# RNA-binding protein with multiple splicing (RBPMS) in Homo sapiens (entries 1 to 215 of 431)

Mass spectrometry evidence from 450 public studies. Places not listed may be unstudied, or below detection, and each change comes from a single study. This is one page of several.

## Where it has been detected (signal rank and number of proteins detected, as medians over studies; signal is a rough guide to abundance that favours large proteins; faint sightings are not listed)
cancer-associated fibroblasts — #720 of 6700 (2 studies, 630 to 800)
ChiPS4 cells — #580 of 3900 (1 study)
iPSC-derived cardiomyocyte differentiation culture — #680 of 4400 (1 study)
embryonic stem cells — #1000 of 7100 (6 studies, 860 to 2400)
induced pluripotent stem cells — #1000 of 6700 (19 studies, middle half 750 to 1200)
NT2-D1 cells — #920 of 4800 (1 study)
cardiac organoids — #970 of 5200 (2 studies, 840 to 1100)
pluripotent stem cells — #1100 of 5600 (1 study)
NT2 cells — #1200 of 6100 (2 studies, 670 to 1700)
iPSC-derived cardiac cells — #1300 of 6800 (1 study)
iPSC-derived cardiomyocytes — #1200 of 6000 (7 studies, 630 to 1300)
soleus muscle — #1200 of 5800 (1 study)
trophectoderm-like cells — #1500 of 8600 (1 study)
TIG-3 cells — #1400 of 6700 (1 study)
heart left ventricle — #1300 of 5500 (3 studies, 1300 to 1900)
A2780 cells — #1400 of 6100 (4 studies, 720 to 3000)
cholangiocytes — #1600 of 7500 (1 study)
iPS cells — #1100 of 3400 (5 studies, 770 to 1200)
RMG-1 cells — #960 of 2500 (1 study)
JHOC-5 cells — #1600 of 6900 (2 studies, 1500 to 1800)
kidney organoids — #1200 of 3800 (2 studies, 1000 to 1400)
cardiac microtissue — #1200 of 3300 (1 study)
VL-17A cells — #1600 of 6100 (1 study)
U-87 MG cells — #1800 of 7400 (3 studies, 1600 to 4700)
CHME3 cells — #1300 of 3800 (1 study)
HFF-1 cells — #1400 of 4700 (4 studies, 1300 to 1600)
glomerulus — #1100 of 2900 (2 studies, 1100 to 1200)
aortic smooth muscle cells — #1500 of 5300 (1 study)
HFFF-TERT fibroblasts (Homo sapiens with human cytomegalovirus) — #1600 of 5800 (1 study)
stem cell-derived cerebral organoids — #1600 of 5600 (1 study)
HCA2 fibroblasts — #970 of 2000 (1 study)
menstrual blood-derived mesenchymal stem cells — #800 of 1300 (1 study)
lentoid bodies — #2100 of 8700 (1 study)
glomeruli — #1400 of 4000 (2 studies, 1300 to 1600)
HCT-15 cells — #1800 of 5900 (2 studies, 840 to 2700)
prostate — #1200 of 2500 (1 study)
HMC3 cells — #2100 of 8100 (2 studies, 1900 to 2400)
adrenal gland — #1800 of 5600 (2 studies, 1300 to 2300)
KM12 cells — #2000 of 6700 (1 study)
mobilized peripheral blood CD34+ cells — #2300 of 8300 (1 study)
embryoid bodies — #2100 of 7200 (1 study)
HEK293 Flp-In cells — #2300 of 8400 (1 study)
melanoma tumor — #1300 of 2700 (1 study)
BJ fibroblasts — #1300 of 2500 (1 study)
placenta — #1300 of 2500 (1 study)
BJ-5ta cells — #2100 of 6400 (1 study)
H9 embryonic stem cells — #1800 of 4600 (1 study)
IGROV1 cells — #1900 of 5200 (1 study)
dermal fibroblasts — #1800 of 4500 (8 studies, middle half 1200 to 2100)
trophoblast stem cells — #1900 of 5200 (2 studies, 1100 to 2700)
adipose-derived stem cells — #1500 of 3100 (1 study)
ACHN cells — #1600 of 3400 (1 study)
HMEC-1 cells — #1600 of 3300 (1 study)
cardiac fibroblasts — #1700 of 3900 (1 study)
luminal progenitor cells — #2100 of 5800 (1 study)
MFM223 and MDA-MB-231 cells — #2300 of 6900 (1 study)
induced hepatocytes — #2100 of 5900 (1 study)
colorectal cancer organoids — #2200 of 6400 (1 study)
breast — #2400 of 7300 (1 study)
seminal vesicle — #1200 of 1800 (1 study)
AC16 cells — #2200 of 6500 (2 studies, 1800 to 2700)
Caki-2 cells — #1600 of 3300 (1 study)
A-498 cells — #2000 of 5300 (2 studies, 1700 to 2400)
IMR-90 cells — #2400 of 7500 (1 study)
HK-2 cells — #1900 of 4600 (2 studies, 1400 to 2400)
exocrine pancreas — #2300 of 6700 (1 study)
Calu-3 cells (Homo sapiens with Severe acute respiratory syndrome coronavirus 2) — #2500 of 7400 (4 studies, 1200 to 4400)
HFF-1 cells (Homo sapiens with Monkeypox virus) — #1600 of 3000 (1 study)
ovary — #1700 of 3600 (2 studies, 1400 to 2000)
AC16 cells (Homo sapiens with Severe acute respiratory syndrome coronavirus 2) — #1900 of 4400 (1 study)
gingival fibroblasts (Homo sapiens with Human alphaherpesvirus 1) — #2100 of 5200 (1 study)
left ventricle — #2100 of 5000 (5 studies, 1200 to 2500)
iPSC-derived midbrain progenitor cells — #2400 of 6700 (1 study)
dental pulp stem cells — #1900 of 4400 (1 study)
SGBS preadipocytes — #1500 of 2600 (1 study)
HFF-1 cells (Homo sapiens with Human betaherpesvirus 5) — #2100 of 5100 (1 study)
LX-2 cells — #2500 of 7300 (2 studies)
carotid artery — #1400 of 2200 (1 study)
femoral artery — #1800 of 3600 (1 study)
left atrium — #2200 of 5300 (1 study)
Hs 578T cells — #2200 of 5600 (2 studies, 2100 to 2300)
iPSC-derived podocytes — #1700 of 3400 (1 study)
amniotic fluid cells — #1500 of 2700 (1 study)
Caki-1 cells — #1600 of 2800 (2 studies, 1300 to 1800)
colon — #2300 of 5800 (2 studies, 1800 to 2700)
SK-BR-3 cells — #2300 of 5700 (2 studies, 1100 to 3400)
HK-2 cells (Homo sapiens with Severe acute respiratory syndrome coronavirus 2) — #2000 of 4300 (1 study)
spleen — #1700 of 3200 (1 study)
kidney — #2000 of 4200 (4 studies, 970 to 3100)
heart — #1800 of 3500 (4 studies, 740 to 2700)
kidney cortex — #2100 of 4600 (2 studies, 1800 to 2400)
skin tumor — #2500 of 6500 (1 study)
myocardium — #1700 of 2800 (1 study)
urinary bladder — #2100 of 4600 (1 study)
SK-OV-3 cells — #2100 of 4400 (4 studies, 790 to 2900)
left atrial appendage — #1500 of 2200 (1 study)
RCC4 cells — #2500 of 6300 (1 study)
foreskin fibroblasts — #1700 of 3000 (3 studies, 1400 to 2300)
interventricular septum — #2400 of 5400 (1 study)
bone marrow stromal stem cells — #1900 of 3700 (1 study)
lung — #2400 of 5800 (5 studies, 1800 to 5200)
ARPE-19 cells — #2600 of 6600 (2 studies, 1300 to 4000)
A549 cells (Homo sapiens with Severe acute respiratory syndrome coronavirus 2) — #2200 of 4500 (3 studies, 1400 to 2800)
HEK293T cells — #2600 of 6400 (7 studies, 2300 to 6300)
podocytes — #1600 of 2400 (1 study)
A549-ACE2 cells — #2500 of 5700 (1 study)
right atrial appendage — #2100 of 3900 (1 study)
CFPAC-1 cells — #1600 of 2300 (1 study)
A549 cells — #2800 of 7100 (20 studies, middle half 2600 to 3200)
SKOV3-IP1 cells — #2700 of 6300 (1 study)
skin fibroblasts — #2100 of 3800 (5 studies, 1200 to 2500)
astrocytes — #2500 of 5600 (1 study)
A549-ACE2 cells (Homo sapiens with Severe acute respiratory syndrome coronavirus 2) — #2600 of 5700 (1 study)
DU145 cells — #2700 of 6200 (2 studies, 2000 to 3400)
renal proximal tubular epithelial cells (Homo sapiens with BK polyomavirus) — #3000 of 7500 (1 study)
HFFF2 cells — #2800 of 6700 (1 study)
synovial fibroblasts — #2700 of 6000 (1 study)
carotid atherosclerotic plaque — #2300 of 4400 (1 study)
proximal tubular epithelial cells — #2800 of 6400 (1 study)
HepG2 cells — #3100 of 7800 (12 studies, middle half 2200 to 4100)
Calu-3 cells — #3000 of 7400 (2 studies, 1700 to 4300)
pancreas — #2800 of 6200 (3 studies, 2500 to 3300)
skeletal muscle myotubes — #2100 of 3600 (1 study)
melanoma cells — #3000 of 7400 (1 study)
pericytes (Homo sapiens with Human immunodeficiency virus 1 with Severe acute respiratory syndrome coronavirus 2) — #2800 of 6500 (1 study)
BeWo b30 cells — #2200 of 4000 (1 study)
MDA-MB-468 cells — #2800 of 6200 (4 studies, 2100 to 5300)
renal proximal tubular epithelial cells — #3100 of 7500 (1 study)
A549-ACE2 cells (Homo sapiens with Severe acute respiratory syndrome-related coronavirus) — #2700 of 5700 (1 study)
right atrium — #2600 of 5200 (2 studies, 2300 to 2800)
NLF cells — #2100 of 3600 (1 study)
low-grade serous ovarian carcinoma cell lines — #2700 of 5500 (1 study)
lung tumor — #2800 of 5900 (2 studies, 2500 to 3000)
2102Ep cells — #2100 of 3200 (1 study)
HUVEC-CS cells — #2800 of 5900 (1 study)
adipocytes — #2000 of 3000 (1 study)
A549-hACE2 cells — #3000 of 6700 (1 study)
kidney tubular epithelial cells — #3500 of 9200 (1 study)
pericytes (Homo sapiens with Severe acute respiratory syndrome coronavirus 2) — #3000 of 6500 (1 study)
skin organoid epidermis — #3100 of 7100 (1 study)
liver — #2900 of 6200 (4 studies, 2900 to 4500)
Huh7 cells (Homo sapiens with SARS coronavirus) — #3000 of 6500 (1 study)
tumor — #2900 of 6200 (1 study)
astrocytes (Homo sapiens with Severe acute respiratory syndrome coronavirus 2) — #2800 of 5600 (1 study)
brain microvascular endothelial cells — #2600 of 4900 (5 studies, 2100 to 3600)
ovarian clear cell carcinoma cells — #2900 of 6100 (1 study)
hepatocyte-like cells — #2200 of 3300 (1 study)
jejunal enteroids — #3100 of 6700 (1 study)
MCF-7 cells — #3300 of 7200 (13 studies, middle half 2200 to 5400)
A549-hACE2 cells (Homo sapiens with Severe acute respiratory syndrome coronavirus 2) — #3200 of 6700 (1 study)
ovarian carcinoma — #2600 of 4400 (1 study)
mesenchymal stem cells — #3100 of 6300 (3 studies, 2100 to 3300)
tumor pericytes — #2900 of 5600 (1 study)
coronary artery smooth muscle cells — #2400 of 3600 (2 studies, 2100 to 2600)
lung microvascular endothelial cells — #2700 of 4600 (1 study)
bone marrow mesenchymal progenitor cells — #2300 of 3500 (1 study)
astrocytes (Homo sapiens with Human immunodeficiency virus 1 with Severe acute respiratory syndrome coronavirus 2) — #3000 of 5600 (1 study)
liver endothelial cells — #3700 of 8400 (1 study)
cancer cell lines — #3300 of 6900 (2 studies, 2700 to 4000)
A549 cells (Homo sapiens with Human adenovirus C serotype 5) — #3000 of 5600 (1 study)
GAMG cells — #3400 of 7000 (2 studies, 3100 to 3600)
blastocyst — #3100 of 5800 (1 study)
SUM159PT cells — #3100 of 6000 (4 studies, 2800 to 3800)
bone marrow mesenchymal stromal cells — #2800 of 4800 (2 studies, 2600 to 3000)
colorectal tumor — #4000 of 10000 (1 study)
iPSC-derived neurons — #3100 of 5700 (2 studies, 1700 to 4400)
iPSC-derived astrocytes — #3400 of 6900 (2 studies, 2700 to 4100)
AGS cells — #3200 of 6400 (2 studies, 3100 to 3400)
teratoma — #2400 of 3400 (1 study)
OECM-1 cells — #3300 of 6700 (1 study)
Huh7 cells — #3600 of 7500 (8 studies, middle half 1100 to 4200)
HFFF2 cells (Homo sapiens with Human betaherpesvirus 5) — #3400 of 6800 (1 study)
SNU-387 cells — #3300 of 6300 (2 studies, 2900 to 3700)
pericytes — #3400 of 6500 (1 study)
breast tumor — #2900 of 4900 (3 studies, 2300 to 3500)
fibroblasts — #3500 of 6800 (5 studies, 1300 to 4500)
HUVEC — #3900 of 8500 (3 studies, 3300 to 5100)
HAP1 cells — #3600 of 7100 (8 studies, middle half 3300 to 4100)
testis — #3200 of 5700 (1 study)
endometrium — #2700 of 4000 (1 study)
HT-29 cells — #4100 of 9100 (3 studies, 3400 to 4500)
pancreatic islets — #3300 of 5800 (2 studies, 2800 to 3700)
SW620 cells — #3600 of 7200 (1 study)
fibroblasts (Homo sapiens with human cytomegalovirus) — #3500 of 6600 (1 study)
prostate cancer organoids — #3600 of 7100 (1 study)
endothelial colony forming cells — #3900 of 8300 (1 study)
A549 cells (Homo sapiens with Influenza A virus) — #4100 of 8800 (2 studies, 4000 to 4100)
choroid plexus organoids — #3500 of 6300 (1 study)
mesangial cells — #3600 of 6800 (1 study)
dermal lymphatic endothelial cells — #3000 of 4600 (1 study)
HPAC cells — #3500 of 6100 (1 study)
KYSE-270 cells — #4000 of 8300 (1 study)
pancreatic tumor — #4100 of 8200 (2 studies, 3200 to 5000)
GSC456 glioblastoma stem cells — #3800 of 7000 (1 study)
neural stem cells — #4100 of 8400 (2 studies, 2600 to 5600)
BT-474 cells — #3500 of 6100 (3 studies, 2800 to 3800)
prostate cancer cells — #3400 of 5800 (2 studies, 730 to 6200)
Huh7 cells (Homo sapiens with MERS coronavirus) — #3800 of 6900 (1 study)
thoracic aorta — #3800 of 6800 (1 study)
MCF10A cells — #4000 of 7400 (3 studies, 3500 to 5100)
fibroblasts (Homo sapiens with Murine respirovirus) — #4000 of 7300 (1 study)
Caco-2 cells — #4000 of 7400 (1 study)
intestinal organoid monolayers (Homo sapiens with microbial community) — #3800 of 6300 (1 study)
umbilical vein endothelial cells — #3700 of 6200 (2 studies, 3400 to 4000)
lung endothelial cells — #4400 of 8500 (1 study)
iPSC-derived retinal pigment epithelium — #4100 of 7600 (1 study)
Hep3B2.1-7 cells — #3900 of 6600 (1 study)
H4 cells — #3400 of 5100 (1 study)
SH-SY5Y cells — #4500 of 8900 (4 studies, 4200 to 5200)
HT-1080 cells — #4000 of 6900 (2 studies, 2900 to 5000)
Caco-2 cells (Homo sapiens with Severe acute respiratory syndrome coronavirus 2) — #3700 of 6100 (2 studies, 3300 to 4100)
PC-3 cells — #4100 of 7500 (5 studies, 2300 to 5200)
NCI-H660 cells — #4700 of 9500 (1 study)
ovarian tumor — #4100 of 7300 (3 studies, 3600 to 5200)
iPSC-derived myoblasts — #3600 of 5700 (1 study)